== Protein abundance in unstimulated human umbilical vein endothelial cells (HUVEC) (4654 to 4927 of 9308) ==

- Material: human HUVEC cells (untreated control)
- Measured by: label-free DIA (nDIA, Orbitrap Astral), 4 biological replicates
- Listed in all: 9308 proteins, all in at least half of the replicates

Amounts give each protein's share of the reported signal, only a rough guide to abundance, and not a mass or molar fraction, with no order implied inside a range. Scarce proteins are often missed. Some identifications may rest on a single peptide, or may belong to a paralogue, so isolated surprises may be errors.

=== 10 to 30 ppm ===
gene_name	protein_name
ABHD16B	ABHD16B
ABHD5	1-acylglycerol-3-phosphate O-acyltransferase ABHD5
ACOX3	Peroxisomal acyl-coenzyme A oxidase 3
ACSL6	Long-chain-fatty-acid--CoA ligase 6
AK6	Adenylate kinase isoenzyme 6
AKTIP	AKT-interacting protein
ALDH16A1	Aldehyde dehydrogenase family 16 member A1
ALDH1L1	Cytosolic 10-formyltetrahydrofolate dehydrogenase
ALDH1L2	Mitochondrial 10-formyltetrahydrofolate dehydrogenase
APOL3	Apolipoprotein L3
ARID1B	AT-rich interactive domain-containing protein 1B
ARID2	AT-rich interactive domain-containing protein 2
ASS1	Argininosuccinate synthase
ATE1	Arginyl-tRNA--protein transferase 1
ATG101	Autophagy-related protein 101
ATG12	Ubiquitin-like protein ATG12
ATP11C	Phospholipid-transporting ATPase IG
ATPAF2	ATP synthase mitochondrial F1 complex assembly factor 2
AVEN	Cell death regulator Aven
BCL7C	B-cell CLL/lymphoma 7 protein family member C
BIRC2	Baculoviral IAP repeat-containing protein 2
BMP6	Bone morphogenetic protein 6
BUD31	Protein BUD31 homolog
C5orf22	UPF0489 protein C5orf22
C8orf82	UPF0598 protein C8orf82
CAB39L	Calcium-binding protein 39-like
CASKIN2	Caskin-2
CCDC43	Coiled-coil domain-containing protein 43
CCDC88A	Girdin
CDK10	Cyclin-dependent kinase 10
CDK8	Cyclin-dependent kinase 8
CDKAL1	Threonylcarbamoyladenosine tRNA methylthiotransferase
CDYL	Chromodomain Y-like protein
CENPC	Centromere protein C
CEP131	Centrosomal protein of 131 kDa
CEP290	Centrosomal protein of 290 kDa
CEP43	Centrosomal protein 43
CETN2	Centrin-2
CHAF1B	Chromatin assembly factor 1 subunit B
CNOT11	CCR4-NOT transcription complex subunit 11
COG8	Conserved oligomeric Golgi complex subunit 8
COL6A3	Collagen alpha-3(VI) chain
COMMD9	COMM domain-containing protein 9
COPRS	Coordinator of PRMT5 and differentiation stimulator
CORO6	Coronin-6
CTDNEP1	CTD nuclear envelope phosphatase 1
CTDSPL2	CTD small phosphatase-like protein 2
CYHR1	Cysteine and histidine-rich protein 1
DCAF16	DDB1- and CUL4-associated factor 16
DCUN1D4	DCN1-like protein 4
DDA1	DET1- and DDB1-associated protein 1
DHRS7B	Dehydrogenase/reductase SDR family member 7B
DHX37	Probable ATP-dependent RNA helicase DHX37
DMXL1	DmX-like protein 1
DNAH8	Dynein axonemal heavy chain 8
DNASE1L1	Deoxyribonuclease-1-like 1
DOP1B	Protein DOP1B
DPCD	Protein DPCD
DPF2	Zinc finger protein ubi-d4
DVL1	Segment polarity protein dishevelled homolog DVL-1
DYNLT1	Dynein light chain Tctex-type 1
EAF1	ELL-associated factor 1
EIF4E2	Eukaryotic translation initiation factor 4E type 2
EML2	Echinoderm microtubule-associated protein-like 2
ENDOG	Endonuclease G, mitochondrial
EPG5	Ectopic P granules protein 5 homolog
ERAL1	GTPase Era, mitochondrial
ESF1	ESF1 homolog
EYA3	Protein phosphatase EYA3
FAM120B	Constitutive coactivator of peroxisome proliferator-activated receptor gamma
FAM83D	Protein FAM83D
FARS2	Phenylalanine--tRNA ligase, mitochondrial
FBN2	Fibrillin-2
FBXO38	F-box only protein 38
G6PC3	Glucose-6-phosphatase 3
GDAP2	Ganglioside-induced differentiation-associated protein 2
GINS3	DNA replication complex GINS protein PSF3
GLCE	D-glucuronyl C5-epimerase
GLUL	Glutamine synthetase
GNB4	Guanine nucleotide-binding protein subunit beta-4
GPC1	Glypican-1
GPX7	Glutathione peroxidase 7
GRN	Progranulin
GTF2A2	Transcription initiation factor IIA subunit 2
GTF2E2	Transcription initiation factor IIE subunit beta
GTPBP10	GTP-binding protein 10
H1-1	Histone H1.1
HDHD3	Haloacid dehalogenase-like hydrolase domain-containing protein 3
HEATR5B	HEAT repeat-containing protein 5B
HELZ	Probable helicase with zinc finger domain
HELZ2	3'-5' exoribonuclease HELZ2
HMBS	Porphobilinogen deaminase
HPF1	Histone PARylation factor 1
HS2ST1	Heparan sulfate 2-O-sulfotransferase 1
HSD11B2	11-beta-hydroxysteroid dehydrogenase type 2
IER3IP1	Immediate early response 3-interacting protein 1
IFIT5	Interferon-induced protein with tetratricopeptide repeats 5
INTS12	Integrator complex subunit 12
INTS4	Integrator complex subunit 4
JAK1	Tyrosine-protein kinase JAK1
KATNA1	Katanin p60 ATPase-containing subunit A1
KDM2B	Lysine-specific demethylase 2B
KIAA2013	Uncharacterized protein KIAA2013
KIDINS220	Kinase D-interacting substrate of 220 kDa
KIF11	Kinesin-like protein KIF11
KIF23	Kinesin-like protein KIF23
KIF2C	Kinesin-like protein KIF2C
KLHL9	Kelch-like protein 9
KSR1	Kinase suppressor of Ras 1
LARP7	La-related protein 7
LGMN	Legumain
LIG4	DNA ligase 4
LIMD2	LIM domain-containing protein 2
LLGL1	Lethal(2) giant larvae protein homolog 1
LRP1	Prolow-density lipoprotein receptor-related protein 1
LRRC14	Leucine-rich repeat-containing protein 14
MAPRE3	Microtubule-associated protein RP/EB family member 3
MDC1	Mediator of DNA damage checkpoint protein 1
MED12	Mediator of RNA polymerase II transcription subunit 12
MEDAG	Mesenteric estrogen-dependent adipogenesis protein
MMS22L	Protein MMS22-like
MOB1A	MOB kinase activator 1A
MPC2	Mitochondrial pyruvate carrier 2
MPHOSPH8	M-phase phosphoprotein 8
MRPS14	Small ribosomal subunit protein uS14m
MSRB3	Methionine-R-sulfoxide reductase B3
MTMR10	Myotubularin-related protein 10
MTRES1	Mitochondrial transcription rescue factor 1
MX1	Interferon-induced GTP-binding protein Mx1
NAF1	H/ACA ribonucleoprotein complex non-core subunit NAF1
NBEAL1	Neurobeachin-like protein 1
NBEAL2	Neurobeachin-like protein 2
NCOA7	Nuclear receptor coactivator 7
NCOR2	Nuclear receptor corepressor 2
NEDD1	Protein NEDD1
NFATC2IP	NFATC2-interacting protein
NHSL2	NHS-like protein 2
NIPSNAP3B	Protein NipSnap homolog 3B
NISCH	Nischarin
NMRAL1	NmrA-like family domain-containing protein 1
NOL10	Nucleolar protein 10
NOVA1	RNA-binding protein Nova-1
NSMCE4A	Non-structural maintenance of chromosomes element 4 homolog A
NT5C	5'(3')-deoxyribonucleotidase, cytosolic type
OGFOD3	2-oxoglutarate and iron-dependent oxygenase domain-containing protein 3
ORC2	Origin recognition complex subunit 2
OTUD4	OTU domain-containing protein 4
PALS1	Protein PALS1
PARP12	Protein mono-ADP-ribosyltransferase PARP12
PBK	Lymphokine-activated killer T-cell-originated protein kinase
PCYOX1L	Prenylcysteine oxidase 1-like
PDXP	Chronophin
PEX1	Peroxisomal ATPase PEX1
PHC3	Polyhomeotic-like protein 3
PHIP	PH-interacting protein
PIKFYVE	1-phosphatidylinositol 3-phosphate 5-kinase
PIP5K1A	Phosphatidylinositol 4-phosphate 5-kinase type-1 alpha
PLAT	Tissue-type plasminogen activator
PLIN2	Perilipin-2
PLK1	Serine/threonine-protein kinase PLK1
PLPP3	Phospholipid phosphatase 3
PLSCR1	Phospholipid scramblase 1
PLXNA1	Plexin-A1
PMS2	Mismatch repair endonuclease PMS2
PNKD	Probable thioesterase PNKD
POLB	DNA polymerase beta
POLG2	DNA polymerase subunit gamma-2
POLR1F	DNA-directed RNA polymerase I subunit RPA43
POLR2I	DNA-directed RNA polymerase II subunit RPB9
POLR2K	DNA-directed RNA polymerases I, II, and III subunit RPABC4
POLR3B	DNA-directed RNA polymerase III subunit RPC2
POLR3F	DNA-directed RNA polymerase III subunit RPC6
POMP	Proteasome maturation protein
POU2F1	POU domain, class 2, transcription factor 1
PPP2CB	Serine/threonine-protein phosphatase 2A catalytic subunit beta isoform
PPP4R2	Serine/threonine-protein phosphatase 4 regulatory subunit 2
PRKCI	Protein kinase C iota type
PRKD1	Serine/threonine-protein kinase D1
PROSER2	Proline and serine-rich protein 2
PRPF39	Pre-mRNA-processing factor 39
PTGR3	Prostaglandin reductase 3
RALGAPB	Ral GTPase-activating protein subunit beta
RBM15B	Putative RNA-binding protein 15B
RBM38	RNA-binding protein 38
RBM7	RNA-binding protein 7
RBPJ	Recombining binding protein suppressor of hairless
REPIN1	DNA-binding protein REPIN1
RFX3	Transcription factor RFX3
RHOB	Rho-related GTP-binding protein RhoB
RICTOR	Rapamycin-insensitive companion of mTOR
RIF1	Telomere-associated protein RIF1
RINT1	RAD50-interacting protein 1
RIPK3	Receptor-interacting serine/threonine-protein kinase 3
RNF126	E3 ubiquitin-protein ligase RNF126
ROMO1	Reactive oxygen species modulator 1
RTF2	Replication termination factor 2
SCD5	Stearoyl-CoA desaturase 5
SDAD1	Protein SDA1 homolog
SENP1	Sentrin-specific protease 1
SFXN4	Sideroflexin-4
SH2D3C	SH2 domain-containing protein 3C
SH3BP1	SH3 domain-binding protein 1
SHANK2	SH3 and multiple ankyrin repeat domains protein 2
SIRPA	Tyrosine-protein phosphatase non-receptor type substrate 1
SIRT3	NAD-dependent protein deacetylase sirtuin-3, mitochondrial
SLC12A5	Solute carrier family 12 member 5
SLC25A29	Mitochondrial basic amino acids transporter
SLC30A9	Proton-coupled zinc antiporter SLC30A9, mitochondrial
SLC35B4	Nucleotide sugar transporter SLC35B4
SLC52A2	Solute carrier family 52, riboflavin transporter, member 2
SLC66A3	Solute carrier family 66 member 3
SLC9A2	Sodium/hydrogen exchanger 2
SLU7	Pre-mRNA-splicing factor SLU7
SMARCA2	SWI/SNF-related matrix-associated actin-dependent regulator of chromatin subfamily A member 2
SNX15	Sorting nexin-15
SPC24	Kinetochore protein Spc24
SPNS1	Protein spinster homolog 1
SPOCK1	Testican-1
SRFBP1	Serum response factor-binding protein 1
SSU72	RNA polymerase II subunit A C-terminal domain phosphatase SSU72
STRBP	Spermatid perinuclear RNA-binding protein
SULF1	Extracellular sulfatase Sulf-1
SULT1A3/SULT1A4	Sulfotransferase 1A3
TAMM41	Phosphatidate cytidylyltransferase, mitochondrial
TBC1D17	TBC1 domain family member 17
TBC1D2B	TBC1 domain family member 2B
TCF25	Ribosome quality control complex subunit TCF25
TFE3	Transcription factor E3
THAP11	THAP domain-containing protein 11
THG1L	Probable tRNA(His) guanylyltransferase
THNSL1	Threonine synthase-like 1
THTPA	Thiamine-triphosphatase
TIMM23	Mitochondrial import inner membrane translocase subunit Tim23
TK1	Thymidine kinase, cytosolic
TMEM230	Transmembrane protein 230
TMEM41B	Transmembrane protein 41B
TMF1	TATA element modulatory factor
TNFRSF10D	Tumor necrosis factor receptor superfamily member 10D
TONSL	Tonsoku-like protein
TPMT	Thiopurine S-methyltransferase
TPRG1L	Tumor protein p63-regulated gene 1-like protein
TRAF2	TNF receptor-associated factor 2
TRAPPC12	Trafficking protein particle complex subunit 12
TRPV2	Transient receptor potential cation channel subfamily V member 2
TSC22D4	TSC22 domain family protein 4
TSSK4	Testis-specific serine/threonine-protein kinase 4
TTC28	Tetratricopeptide repeat protein 28
TXNL4A	Thioredoxin-like protein 4A
UBA7	Ubiquitin-like modifier-activating enzyme 7
UBE2C	Ubiquitin-conjugating enzyme E2 C
UBE2J1	Ubiquitin-conjugating enzyme E2 J1
UBE2T	Ubiquitin-conjugating enzyme E2 T
UBR7	Putative E3 ubiquitin-protein ligase UBR7
UGCG	Ceramide glucosyltransferase
UGGT2	UDP-glucose:glycoprotein glucosyltransferase 2
UNC13D	Protein unc-13 homolog D
UQCC1	Ubiquinol-cytochrome c reductase complex assembly factor 1
URI1	Unconventional prefoldin RPB5 interactor 1
USP40	Ubiquitin carboxyl-terminal hydrolase 40
UXS1	UDP-glucuronic acid decarboxylase 1
VAMP2	Vesicle-associated membrane protein 2
VPS53	Vacuolar protein sorting-associated protein 53 homolog
WASHC3	WASH complex subunit 3
XRCC4	DNA repair protein XRCC4
YEATS2	YEATS domain-containing protein 2
YTHDF1	YTH domain-containing family protein 1
ZC3H4	Zinc finger CCCH domain-containing protein 4
ZC3H7A	Zinc finger CCCH domain-containing protein 7A
ZDHHC20	Palmitoyltransferase ZDHHC20
ZDHHC5	Palmitoyltransferase ZDHHC5
ZNF34	Zinc finger protein 34
ZNF668	Zinc finger protein 668
ZNF706	Zinc finger protein 706
ZNHIT2	Zinc finger HIT domain-containing protein 2